== CTPS1 (CTP synthase) in Gallus gallus ==

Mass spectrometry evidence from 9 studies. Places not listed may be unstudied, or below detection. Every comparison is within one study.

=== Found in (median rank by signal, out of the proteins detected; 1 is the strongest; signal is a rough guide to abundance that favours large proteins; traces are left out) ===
• bursa of Fabricius (Gallus gallus with Reticuloendotheliosis virus)	rank 710 of 5600 (1 study)
• DT40 cells	rank 880 of 5100 (2 studies, 440 to 1300)
• midbrain	rank 1400 of 5800 (1 study)
• embryonic fibroblasts	rank 1100 of 2300 (1 study)
• brain	rank 2600 of 6300 (1 study)
• chondrogenic micromass culture	rank 2500 of 5900 (1 study)
• liver	rank 3300 of 5300 (1 study)

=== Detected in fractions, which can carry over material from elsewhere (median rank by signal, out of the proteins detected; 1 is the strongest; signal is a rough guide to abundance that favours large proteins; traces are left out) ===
• DT40 cells, chromatin	rank 1000 of 4200 (1 study)

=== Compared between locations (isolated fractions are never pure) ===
• migrasomes (collagen) vs cell body, in Gallus gallus embryo cells: 1.7x lower (n=3)
• migrasomes (trypsin) vs cell body, in Gallus gallus embryo cells: 1.6x lower (n=2)